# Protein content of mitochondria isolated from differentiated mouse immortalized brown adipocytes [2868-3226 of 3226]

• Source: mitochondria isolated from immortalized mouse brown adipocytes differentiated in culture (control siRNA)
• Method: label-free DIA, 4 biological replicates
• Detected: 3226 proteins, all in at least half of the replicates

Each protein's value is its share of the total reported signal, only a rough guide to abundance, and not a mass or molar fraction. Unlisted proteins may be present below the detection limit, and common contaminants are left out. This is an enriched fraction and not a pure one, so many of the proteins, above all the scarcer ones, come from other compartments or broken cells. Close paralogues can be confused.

gene	abundance (ppm)	detected in	known location
Rcc1l	14	4/4	mitochondrion
Ddx42	14	4/4	cytoplasm and nucleus
Tspan9	14	4/4	membrane
Cln6	14	4/4	
Phlda3	14	4/4	cytoplasm and membrane
Ext2	14	4/4	Golgi and endoplasmic reticulum
Commd2	14	4/4	cytoplasm
Slc5a6	14	4/4	cell membrane and apical cell membrane
Vti1a	14	4/4	Golgi
Slc25a28	14	4/4	mitochondrion
Ppfia1	14	4/4	
Ahcyl2	14	4/4	cytoplasm and microsome
Arl3	14	4/4	Golgi and cytoplasm
Gatad2b	14	4/4	nucleus and chromosome
C2cd2	14	4/4	membrane
Tcof1	14	4/4	nucleus and nucleolus
Exoc2	14	4/4	midbody and midbody ring
Top2a	14	4/4	cytoplasm and nucleus
Tgfbr2	14	4/4	cell membrane and membrane raft
Hsph1	14	4/4	cytoplasm and nucleus
Adrm1	14	4/4	cytoplasm and nucleus
Mrpl52	14	4/4	mitochondrion
Pign	14	4/4	endoplasmic reticulum
Mtfmt	14	4/4	mitochondrion
Lmo7	14	4/4	
Rbx1	14	4/4	cytoplasm and nucleus
Bag6	14	4/4	cytoplasm and cytosol
Scyl1	14	4/4	cytoplasm and cytoskeleton
Peds1	14	4/4	endoplasmic reticulum
Vps4a	14	4/4	late endosome membrane and midbody
Ascc3	14	4/4	nucleus and cytoplasm
Alad	14	4/4	cytoplasm and cytosol
Xrn2	14	4/4	nucleus and nucleolus
Slc2a8	14	4/4	cell membrane and cytoplasmic vesicle membrane
B3galnt1	14	4/4	Golgi
Cab39	14	4/4	cytoplasm
Golm1	14	4/4	Golgi
Rfc3	14	4/4	nucleus
Agps	14	4/4	peroxisome
Xpo1	14	4/4	cytoplasm and nucleus
Nt5m	14	4/4	mitochondrion
Fam50a	14	4/4	nucleus
Polr2b	13	4/4	nucleus
Siglec1	13	4/4	cell membrane and secreted
Seh1l	13	4/4	chromosome and centromere
Tars1	13	4/4	cytoplasm
Mlst8	13	4/4	lysosome and cytoplasm
Ank2	13	4/4	cytoplasm and cytoskeleton
Prpf4	13	4/4	nucleus
Pkd2	13	4/4	cell projection and cilium membrane
Hacl1	13	4/4	peroxisome
Rad21	13	4/4	nucleus and chromosome
Sec23ip	13	4/4	cytoplasmic vesicle and copii-coated vesicle membrane
Scaf4	13	4/4	nucleus
Hspa14	13	4/4	cytoplasm and cytosol
Slc35b3	13	4/4	Golgi
Smap2	13	4/4	cytoplasm
Drg2	13	4/4	nucleus and cytoplasm
Stag2	13	4/4	nucleus and chromosome
Wdr7	13	4/4	
Ears2	13	4/4	mitochondrion
Tbc1d10a	13	4/4	cell projection and microvillus
St3gal4	13	4/4	Golgi
Nup107	13	4/4	nucleus and nuclear pore complex
Chst14	13	4/4	Golgi
Cdc73	13	4/4	nucleus
Exoc3	13	4/4	cytoplasm and perinuclear region
Skic3	13	4/4	cytoplasm and nucleus
Cep55	13	4/4	cytoplasm and cytoskeleton
Mroh1	13	4/4	lysosome
Skp1	13	4/4	
Metap2	13	4/4	cytoplasm
Impdh2	13	4/4	cytoplasm and nucleus
Rbm12	13	4/4	nucleus
Mtrex	13	4/4	nucleus and nucleoplasm
Pcnp	13	4/4	nucleus
Enah	13	4/4	cytoplasm and cytoskeleton
Tbc1d15	13	4/4	cytoplasm
Cd109	13	4/4	cell membrane
Gale	13	4/4	
Furin	13	4/4	Golgi and cell membrane
Nudt8	13	4/4	mitochondrion
Pik3r4	13	4/4	late endosome and cytoplasmic vesicle
Naalad2	13	4/4	cell membrane
Plrg1	13	3/4	nucleus
Olfml2b	12	4/4	secreted
Lsg1	12	4/4	cytoplasm and endoplasmic reticulum
Skic8	12	4/4	nucleus and cytoplasm
Abhd14b	12	4/4	cytoplasm and nucleus
Tpcn1	12	4/4	lysosome and endosome membrane
Pde8a	12	4/4	
Wbp11	12	4/4	nucleus and cytoplasm
Smpd1	12	4/4	lysosome and lipid droplet
Caskin2	12	4/4	cytoplasm
Pkp2	12	4/4	nucleus and cell junction
Scfd2	12	4/4	
Golga1	12	4/4	Golgi and cytoplasmic vesicle
Fyco1	12	4/4	cytoplasmic vesicle and autophagosome
Pip4k2b	12	4/4	endoplasmic reticulum and cell membrane
Alg3	12	4/4	endoplasmic reticulum
Lsm8	12	4/4	nucleus
Ssrp1	12	4/4	nucleus and chromosome
Cdk5	12	4/4	nucleus and cytoplasm
Stk24	12	4/4	cytoplasm and nucleus
Rab22a	12	4/4	endosome membrane and cell membrane
Sh3bgrl	12	4/4	cytoplasm and cytosol
Acaa1b	12	4/4	peroxisome
Osbpl11	12	4/4	late endosome membrane and Golgi
Cpne1	12	4/4	nucleus and cytoplasm
Thoc2	12	4/4	nucleus and cytoplasm
Erg28	12	4/4	endoplasmic reticulum
Tor2a	12	4/4	endoplasmic reticulum
Fam185a	12	4/4	
Ddx46	12	4/4	nucleus and cajal body
Cyp4f14	12	4/4	endoplasmic reticulum and microsome membrane
Snw1	12	4/4	nucleus
Cntnap1	12	4/4	membrane and cell junction
Sec11c	12	4/4	endoplasmic reticulum
Pld2	12	4/4	cell membrane
Cfdp1	12	4/4	chromosome and centromere
Bcam	12	4/4	cell membrane
Mpp2	12	4/4	cell projection and dendrite
Ptdss1	12	4/4	endoplasmic reticulum
Cog6	12	4/4	Golgi
Col4a3	12	4/4	secreted and extracellular space
Rps6ka5	12	4/4	nucleus
Heg1	12	4/4	cell membrane and cell junction
Ap3m1	12	4/4	Golgi and cytoplasmic vesicle membrane
Iah1	12	4/4	
Tmem259	12	4/4	endoplasmic reticulum
Gsk3b	12	4/4	cytoplasm and nucleus
Dtx2	11	4/4	cytoplasm and nucleus
Tpst2	11	4/4	Golgi
Alkbh5	11	4/4	nucleus
Tspan6	11	4/4	membrane
Rab3gap1	11	4/4	cytoplasm and endoplasmic reticulum
Msi2	11	4/4	cytoplasm
Ncapg	11	4/4	
Itprid2	11	4/4	cytoplasm
Nek7	11	4/4	nucleus and cytoplasm
Exoc7	11	4/4	cytoplasm and cytosol
Wars1	11	4/4	cytoplasm
Plxna2	11	4/4	cell membrane
Pbxip1	11	4/4	cytoplasm and cytoskeleton
Abcd2	11	4/4	peroxisome
St3gal1	11	4/4	Golgi and secreted
Toe1	11	4/4	nucleus and nucleolus
Snrnp40	11	4/4	nucleus
Pdzd8	11	4/4	endoplasmic reticulum
Ndst1	11	4/4	Golgi
Snx4	11	4/4	early endosome and early endosome membrane
Psma4	11	4/4	cytoplasm and nucleus
Clic1	11	4/4	nucleus and cytoplasm
Kdelr1	11	4/4	Golgi and cytoplasmic vesicle
Rmc1	11	4/4	lysosome and late endosome membrane
Abhd6	11	4/4	late endosome membrane and lysosome
Slc66a3	11	4/4	membrane
Thbd	11	4/4	membrane
Gatc	11	4/4	mitochondrion
Pspc1	11	4/4	nucleus and nucleolus
Dock1	11	4/4	cytoplasm and membrane
Cops4	11	4/4	cytoplasm and nucleus
Ncaph	11	4/4	nucleus and cytoplasm
Rgs3	11	3/4	cytoplasm and cell membrane
Lyrm1	11	4/4	
Zw10	11	4/4	cytoplasm and endoplasmic reticulum
Wdr45b	11	4/4	preautophagosomal structure and lysosome
Kif2a	11	4/4	cytoplasm and cytoskeleton
Gps1	11	4/4	cytoplasm and nucleus
Vrk1	10	4/4	nucleus and cytoplasm
Glce	10	4/4	Golgi
Frg1	10	4/4	nucleus and cajal body
Tnk2	10	4/4	cell membrane and nucleus
Vps39	10	4/4	cytoplasm and lysosome
Postn	10	4/4	Golgi and secreted
Chtop	10	4/4	nucleus and nucleolus
Epn1	10	4/4	cytoplasm and cell membrane
Cdk5rap1	10	4/4	mitochondrion
Usp14	10	4/4	cytoplasm and cell membrane
Malsu1	10	4/4	mitochondrion
Slc1a3	10	4/4	cell membrane
Wdr43	10	4/4	nucleus and nucleolus
Nudt17	10	4/4	
Smarce1	10	4/4	nucleus
Tpm1	10	4/4	cytoplasm and cytoskeleton
Pyroxd2	10	4/4	mitochondrion
Cmtm6	10	4/4	cell membrane and early endosome membrane
Ampd2	10	4/4	
Kcnab2	10	4/4	cytoplasm and membrane
Mbd3	10	4/4	nucleus and chromosome
Msh6	10	4/4	nucleus and chromosome
Tspan15	10	4/4	cell membrane and late endosome membrane
Ttll12	10	4/4	cytoplasm and midbody
Huwe1	10	4/4	cytoplasm and nucleus
Fastk	10	4/4	mitochondrion
Vps52	10	4/4	Golgi and endosome membrane
Vps36	9.9	4/4	cytoplasm and endosome
Naa35	9.9	4/4	cytoplasm
Eri1	9.9	4/4	cytoplasm and nucleus
St3gal6	9.9	4/4	Golgi
Dnmt3a	9.9	4/4	nucleus and chromosome
Ggh	9.9	4/4	secreted and extracellular space
Tomm34	9.8	4/4	cytoplasm and mitochondrion
Yif1a	9.7	4/4	endoplasmic reticulum and Golgi
Asah2	9.7	4/4	cell membrane and membrane raft
Rnf170	9.6	4/4	endoplasmic reticulum
Maco1	9.6	4/4	rough endoplasmic reticulum membrane and nucleus
Wdr18	9.6	4/4	nucleus and nucleolus
Nf2	9.5	4/4	cell membrane and cell projection
Rnf13	9.5	4/4	endoplasmic reticulum and late endosome membrane
Capns1	9.4	4/4	cytoplasm and cell membrane
Kidins220	9.4	4/4	
Wdr11	9.4	4/4	cytoplasm and cytoskeleton
Lrrc8a	9.4	4/4	cell membrane and lysosome
Snx33	9.4	3/4	cytoplasm and cytosol
Memo1	9.3	4/4	
Rmdn2	9.3	4/4	membrane and cytoplasm
Pelo	9.2	4/4	cytoplasm
Tmem129	9.2	3/4	endoplasmic reticulum
Cacna2d1	9.2	4/4	membrane and cell membrane
Ankh	9.1	4/4	cell membrane
Ahnak2	9.1	4/4	
Hspa4l	9.1	4/4	cytoplasm and nucleus
Atp2c1	9.1	4/4	Golgi
Ntpcr	9	4/4	
Dym	9	4/4	cytoplasm and Golgi
Eri3	9	4/4	
Rbm47	9	4/4	nucleus and cytoplasm
Wdr48	9	4/4	nucleus and cytoplasm
Lyrm9	8.9	4/4	
Npr1	8.9	4/4	membrane
Pelp1	8.9	3/4	nucleus and nucleolus
Ttc13	8.8	4/4	
Tmem41a	8.8	4/4	membrane
Atp2b4	8.8	4/4	membrane and cell projection
Gprc5b	8.8	4/4	cell membrane and cytoplasmic vesicle membrane
Ldah	8.7	4/4	lipid droplet and endoplasmic reticulum
Arhgap1	8.7	4/4	cytoplasm
Cpsf1	8.7	4/4	nucleus and nucleoplasm
Fah	8.7	4/4	
Stx16	8.6	4/4	Golgi
Nf1	8.6	4/4	nucleus and nucleolus
Hddc2	8.6	4/4	
Nup98	8.5	4/4	nucleus and nuclear pore complex
Chaf1b	8.5	4/4	nucleus and cytoplasm
Clasp1	8.5	4/4	cytoplasm and cytoskeleton
Rngtt	8.4	3/4	nucleus
Gbp3	8.4	4/4	cytoplasm and perinuclear region
Galnt7	8.4	4/4	Golgi
Tbc1d10b	8.3	4/4	cytoplasm
Srd5a3	8.2	4/4	endoplasmic reticulum
Piezo1	8.2	4/4	endoplasmic reticulum and cell membrane
Nup54	8.2	4/4	nucleus and nuclear pore complex
Llgl1	8.2	4/4	early endosome membrane and Golgi
Atp13a3	8.2	4/4	recycling endosome membrane and early endosome membrane
Apba3	8.1	4/4	cytoplasm and perinuclear region
Ints8	8.1	4/4	nucleus and chromosome
Nup214	8.1	4/4	nucleus and nuclear pore complex
Nemf	8.1	4/4	cytoplasm and cytosol
Ggt5	8	4/4	membrane
Mob1b	8	4/4	cytoplasm and nucleus
Gpx1	8	4/4	cytoplasm and mitochondrion
Rint1	7.9	4/4	cytoplasm and endoplasmic reticulum
Slc26a2	7.9	4/4	cell membrane and apical cell membrane
Alg11	7.8	4/4	endoplasmic reticulum
Stam	7.8	4/4	cytoplasm and early endosome membrane
Rdh12	7.8	4/4	
Cds2	7.7	2/4	endoplasmic reticulum
Trpm7	7.7	4/4	cell membrane and cytoplasmic vesicle membrane
Top3b	7.7	4/4	
Esd	7.7	4/4	cytoplasm and cytoplasmic vesicle
Upf2	7.7	4/4	cytoplasm and perinuclear region
Ube4a	7.6	4/4	cytoplasm
Rbm17	7.6	3/4	nucleus
Hdac6	7.6	4/4	cytoplasm and cytoskeleton
Isoc1	7.6	4/4	
Ankle2	7.5	4/4	endoplasmic reticulum
Paf1	7.5	4/4	nucleus
Mfap3	7.5	4/4	cell membrane
Twf2	7.5	4/4	cytoplasm and cytoskeleton
Kif23	7.5	4/4	nucleus and cytoplasm
Smpdl3a	7.5	4/4	secreted
Cox4i2	7.4	4/4	mitochondrion
Gopc	7.4	4/4	cytoplasm and Golgi
Bmp2k	7.4	4/4	nucleus
Rictor	7.3	4/4	cell membrane and endoplasmic reticulum
Zbtb20	7.3	4/4	nucleus
Brd4	7.3	4/4	nucleus and chromosome
Nup188	7.2	4/4	nucleus and nuclear pore complex
Fdft1	7.2	4/4	endoplasmic reticulum
Sap18	7.1	3/4	nucleus and cytoplasm
Edem3	7.1	4/4	endoplasmic reticulum
Supt5h	7.1	4/4	nucleus
Ccdc50	7.1	4/4	cytoplasm
Cog1	7.1	4/4	Golgi
Trappc6b	7.1	4/4	Golgi and endoplasmic reticulum
Bcl2l1	7	4/4	mitochondrion and nucleus
Loxl1	7	4/4	secreted and extracellular space
Ilkap	7	4/4	cytoplasm
Arl8a	7	4/4	late endosome membrane and lysosome
Arsk	7	4/4	secreted and lysosome
Myo18a	6.9	4/4	Golgi and cytoplasm
C2cd5	6.9	4/4	cytoplasmic vesicle membrane and cytoplasm
Itfg1	6.9	4/4	secreted and membrane
Mgrn1	6.9	4/4	early endosome and cytoplasm
Stau2	6.8	4/4	cytoplasm and nucleus
Inf2	6.7	4/4	cytoplasm and perinuclear region
Ncbp2	6.6	4/4	nucleus and cytoplasm
Zdhhc6	6.5	4/4	endoplasmic reticulum
Lmbrd2	6.5	4/4	cell membrane
Gja1	6.4	4/4	cell membrane and cell junction
Nup35	6.4	4/4	nucleus and nuclear pore complex
Ipo9	6.4	4/4	cytoplasm and nucleus
Ints1	6.3	4/4	nucleus
Galk1	6.2	4/4	
Exoc1	6.1	3/4	midbody and midbody ring
Nup153	6.1	3/4	nucleus and nuclear pore complex
Fibp	6.1	4/4	nucleus and endomembrane system
Dnajb6	6.1	4/4	cytoplasm and perinuclear region
Slc1a4	6	4/4	membrane and melanosome
Gipc1	6	4/4	cytoplasm and membrane
Arpp19	6	4/4	cytoplasm
Tmem68	5.9	4/4	endoplasmic reticulum
Mat2a	5.8	4/4	
Atad2	5.7	4/4	nucleus
Prpf38a	5.6	4/4	nucleus
Tbl1x	5.5	4/4	nucleus
Twnk	5.4	4/4	mitochondrion
Ptk7	5.4	4/4	membrane and cell junction
Cep131	5.4	4/4	cytoplasm and cytoskeleton
Syap1	5.4	4/4	cytoplasm and perinuclear region
Pusl1	5.4	4/4	
Eloa	5.3	4/4	nucleus
Pigo	5.2	4/4	endoplasmic reticulum
Ncoa5	5.2	4/4	nucleus
Csk	5.2	4/4	cytoplasm and cell membrane
Rock2	5	4/4	cytoplasm and cell membrane
Anxa7	5	4/4	
Ythdf1	4.9	4/4	cytoplasm and p-body
Ehbp1	4.9	4/4	cytoplasm and membrane
Alg9	4.9	4/4	endoplasmic reticulum
Zfr	4.9	4/4	nucleus and cytoplasm
Tpst1	4.8	4/4	Golgi
Spns1	4.8	4/4	lysosome
Zfand2b	4.7	4/4	endoplasmic reticulum
Endod1	4.2	4/4	secreted
Far1	4	4/4	peroxisome
Polr2h	4	4/4	nucleus and nucleolus
Eif4e2	4	4/4	cytoplasm and p-body
Itpr3	3.8	4/4	endoplasmic reticulum and cytoplasmic vesicle
Nup62	3.4	3/4	nucleus and nuclear pore complex
Mdc1	3.4	3/4	nucleus and chromosome
Sart1	3.1	3/4	nucleus
Rnpep	3	3/4	secreted
Pkp1	2.7	3/4	nucleus and cytoplasm
Nbr1	2.4	2/4	cytoplasm and cytoplasmic vesicle
Samhd1	2.2	3/4	nucleus and chromosome
Pdxdc1	2.1	4/4	
Abcc5	0.79	2/4	basolateral cell membrane and Golgi